== Polar metabolites in mouse liver under night-time restricted feeding, collected at ZT11 ==

Male C57BL/6 mice were fed only during the dark phase (ZT12–24), their natural feeding period, for three weeks. Livers were collected at ZT11, at the end of the daily fast. Extracts were analysed by hydrophilic-interaction LC-MS in positive ion mode, which captures polar compounds such as amino acids, choline metabolites, carnitines and nucleosides.

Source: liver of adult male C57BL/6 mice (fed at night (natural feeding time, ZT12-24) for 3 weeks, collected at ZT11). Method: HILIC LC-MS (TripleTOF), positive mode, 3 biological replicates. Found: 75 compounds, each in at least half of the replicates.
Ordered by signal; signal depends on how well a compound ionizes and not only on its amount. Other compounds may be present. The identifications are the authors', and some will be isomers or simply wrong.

1. Nicotinamide
2. Betaine
3. Choline
4. Carnitine
5. Glycerophosphocholine
6. Hypoxanthine
7. Creatine
8. AMP
9. Urea
10. CAR 2:0
11. Ergothioneine
12. S-Adenosylhomocysteine
13. DG 18:2_18:2
14. Thiamine
15. 4-Aminobenzoic acid
16. CAR 3:0
17. Inosine
18. Pantothenic acid
19. 3-Pyridylacetic acid
20. SM 34:1;O2
21. CDP-choline
22. CAR 4:0;OH
23. Dimethylarginine
24. Leucine
25. IMP
26. Adenine
27. N1-Methyl-2-pyridone-5-carboxamide
28. UMP
29. S-Adenosylmethionine
30. Acetylcholine
31. 5'-Methylthioadenosine
32. FAD
33. Isoleucine
34. Ala-Gln
35. Proline
36. Alanine
37. Coenzyme Q9
38. Guanidinopropionic acid
39. NAD+
40. Cer 18:1;O2/24:1
41. N8-Acetylspermidine
42. CAR 4:0
43. Ornithine
44. Methionine
45. CAR 5:0;OH
46. CAR 3:0;DC
47. CDP-ethanolamine
48. Creatinine
49. CAR 5:0
50. Tyrosine
51. N-Methyllysine
52. PC(16:0/5:0(CHO))
53. Homoserine
54. N-Monomethylarginine
55. Citrulline
56. Uridine
57. CAR 16:0
58. Riboflavin
59. CAR 18:0
60. 3-Methylhistidine
61. N6,N6-Dimethyllysine
62. Biliverdin
63. 1-Methyladenosine
64. N-alpha-Methylhistamine
65. beta-Homoserine
66. Anserine
67. Hypotaurine
68. Serine
69. TMAO
70. Pro-Leu
71. N-Acetylneuraminic acid
72. N-Acetylhistamine
73. Cytidine
74. Daidzein
75. CAR 8:0

Nicotinamide, betaine, choline, carnitine and glycerophosphocholine dominate the list, reflecting the liver's central roles in NAD+ turnover and in choline and one-carbon metabolism. Urea and S-adenosylmethionine/S-adenosylhomocysteine are also detected, consistent with hepatic nitrogen disposal and methylation.